# Anxa11 – Annexin, Rattus norvegicus

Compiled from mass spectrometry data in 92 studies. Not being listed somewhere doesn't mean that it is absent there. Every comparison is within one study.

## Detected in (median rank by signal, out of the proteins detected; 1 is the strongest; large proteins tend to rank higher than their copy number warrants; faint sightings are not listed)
biotube graft; no. 95 of 1600 (1 study)
left ventricle; no. 290 of 5400 (1 study)
right ventricle; no. 290 of 5300 (1 study)
NR8383 cells; no. 310 of 6000 (1 study)
prostate; no. 260 of 3900 (1 study)
left atrium; no. 340 of 5600 (1 study)
right atrium; no. 350 of 5700 (1 study)
intestinal fluid; no. 120 of 480 (1 study)
INS-1E cells; no. 470 of 6300 (2 studies, 390 to 560)
heart left ventricle; no. 350 of 3300 (5 studies, 280 to 480)
trigeminal ganglion; no. 450 of 4800 (1 study)
cultured neuronal cells; no. 530 of 6300 (1 study)
bronchoalveolar lavage fluid; no. 230 of 1100 (1 study)
urine; no. 310 of 1900 (1 study)
heart; no. 420 of 3200 (10 studies, middle half 350 to 450)
lung; no. 660 of 7600 (2 studies, 570 to 740)
colon; no. 330 of 1800 (1 study)
cardiomyocytes; no. 550 of 4000 (3 studies, 550 to 820)
ependymal cells; no. 300 of 1100 (1 study)
kidney; no. 720 of 6200 (4 studies, 520 to 860)
thymus; no. 620 of 3800 (1 study)
plantaris muscle; no. 340 of 1100 (1 study)
INS-1 cells; no. 720 of 5000 (1 study)
R28 cells; no. 660 of 4200 (1 study)
glomerulus; no. 810 of 6200 (1 study)
submandibular gland; no. 710 of 4700 (1 study)
frontal cortex; no. 800 of 5800 (2 studies)
hippocampus; no. 740 of 4400 (9 studies, middle half 570 to 1200)
neurointermediate lobe of pituitary; no. 960 of 7400 (2 studies, 900 to 1000)
tibialis anterior muscle; no. 300 of 640 (1 study)
astrocytes; no. 750 of 3700 (1 study)
spinal cord; no. 1000 of 6700 (2 studies, 190 to 1900)
heart primordium; no. 1100 of 7200 (1 study)
cardiac fibroblasts; no. 680 of 2800 (1 study)
visual cortex; no. 580 of 1900 (1 study)
skeletal muscle; no. 790 of 3400 (1 study)
kidney tubules; no. 1100 of 5900 (1 study)
RCS cells; no. 810 of 3400 (1 study)
cardiomyocyte-neuron co-culture; no. 740 of 2500 (1 study)
testis; no. 1000 of 4400 (2 studies, 1000 to 1100)
medial prefrontal cortex; no. 1100 of 4500 (1 study)
primitive heart tube; no. 1300 of 7100 (1 study)
liver; no. 950 of 3500 (9 studies, middle half 810 to 1100)
skin; no. 450 of 780 (1 study)
bone marrow mesenchymal stromal cells; no. 1400 of 7300 (1 study)
ovary; no. 860 of 2400 (1 study)
cerebellar white matter; no. 1500 of 4900 (1 study)
brain; no. 1300 of 3600 (4 studies, 600 to 1500)
primary hepatocytes; no. 1000 of 2200 (1 study)
oligodendrocyte precursor cells; no. 1300 of 3400 (1 study)
medial amygdala; no. 1500 of 4500 (1 study)
neocortex; no. 1300 of 3300 (1 study)
Sertoli cells; no. 1600 of 4400 (1 study)
cerebellum molecular layer; no. 1800 of 5100 (1 study)
nucleus accumbens; no. 2000 of 5900 (2 studies, 1800 to 2200)
cerebral cortex; no. 1800 of 3900 (1 study)
PC12 cells; no. 1800 of 3700 (2 studies, 1300 to 2200)
atrial cardiomyocytes; no. 1900 of 4400 (1 study)
spermatids; no. 2800 of 4200 (1 study)
spermatocytes; no. 2900 of 4300 (1 study)

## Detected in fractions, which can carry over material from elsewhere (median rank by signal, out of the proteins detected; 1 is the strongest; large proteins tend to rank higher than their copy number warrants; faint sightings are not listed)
INS-1E cells, cytoplasm; no. 290 of 6800 (1 study)
hippocampus, synaptosomes; no. 200 of 2100 (1 study)
right ventricle, mitochondria; no. 370 of 2500 (1 study)
heart, mitochondria; no. 230 of 790 (1 study)
frontal cortex, synaptosomes; no. 700 of 6700 (1 study)
cardiomyocytes, membranes and myofilaments; no. 340 of 1500 (1 study)
brain, synaptic vesicles; no. 570 of 3200 (1 study)
liver, microsomes; no. 1400 of 5400 (1 study)

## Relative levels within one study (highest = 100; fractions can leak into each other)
fractions of INS-1E cells: cytoplasm 100, whole 35, nucleus 3, membranes 2

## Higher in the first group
membrane-enriched fraction of rat L6 myoblast cell line differentiated into myotubes | 3 days of differentiation vs undifferentiated myoblasts | 1.4× (n=3)
membrane-enriched fraction of rat L6 myoblast cell line differentiated into myotubes | 7-day myotubes vs undifferentiated myoblasts | 1.9× (n=3)

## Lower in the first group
angiotumoroids of primary rat breast tumor cells co-cultured with adipose-derived microvascular fragments in low-attachment culture vs spheroids of rat adipose-derived microvascular fragments grown in low-attachment culture | angiotumoroid (tumor cells plus microvascular fragments) vs microvascular fragment spheroid | 1.5× (n=4)

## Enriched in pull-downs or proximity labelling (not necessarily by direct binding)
streptavidin pull-downs from adult rat cardiomyocytes expressing Cavβ2b-V5-APEX2, treated with biotin-phenol | biotinylated (+H2O2) vs non-activated (-H2O2) Cavβ2b-APEX2 pull-down | quantified only in with H2O2 (n=3)

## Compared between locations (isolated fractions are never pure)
Rattus norvegicus | cardiac fibroblasts vs cardiomyocytes | 1.6× lower (n=3)
Rattus norvegicus INS-1E cells | cytoplasm vs total lysate | 2× higher (n=3)
Rattus norvegicus INS-1E cells | membrane fraction vs total lysate | 17× lower (n=3)
Rattus norvegicus INS-1E cells | nucleus vs total lysate | 11× lower (n=3)
Rattus norvegicus | kidney vs liver | 1.6× higher (n=3)
heart tissue of rats | left atrium vs left ventricle | 1.5× lower (n=3)
heart tissue of rats | right atrium vs right ventricle | 1.6× lower (n=3)
Rattus norvegicus | testis vs kidney | 1.6× lower (n=4)